Fjoh_1438 (TonB-dependent receptor, plug), Flavobacterium johnsoniae

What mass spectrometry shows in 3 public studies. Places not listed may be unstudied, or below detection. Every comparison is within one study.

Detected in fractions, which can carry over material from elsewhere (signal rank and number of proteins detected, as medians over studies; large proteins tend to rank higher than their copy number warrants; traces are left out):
  cultured cells, outer membrane: #89 of 1800 (1 study)
  cultured cells, membranes: #310 of 1800 (1 study)

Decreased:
  membranes of Flavobacterium johnsoniae UW101 bamA depletion strain grown in CYE medium | BamA depletion (aTC removed 6 h) vs BamA induced (with aTC) | 2.6× (n=3)